== BT_3443 – YqeY-like protein in Bacteroides thetaiotaomicron ==

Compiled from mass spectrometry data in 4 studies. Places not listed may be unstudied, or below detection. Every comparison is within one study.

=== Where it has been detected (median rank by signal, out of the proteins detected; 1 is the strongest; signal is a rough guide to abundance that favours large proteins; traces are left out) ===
- cultured cells (Bacteroides thetaiotaomicron with Agathobacter rectalis) | no. 91 of 2000 (1 study)
- cultured cells | no. 220 of 1900 (4 studies, 91 to 300)

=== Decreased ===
- ppGpp0 in rokA deletion vs rokA deletion alone, in whole cells of Bacteroides thetaiotaomicron VPI-5482: 1.9-fold (n=5)
- rokA deletion in ppGpp0 background vs ppGpp0 alone, in whole cells of Bacteroides thetaiotaomicron VPI-5482: 1.8-fold (n=6)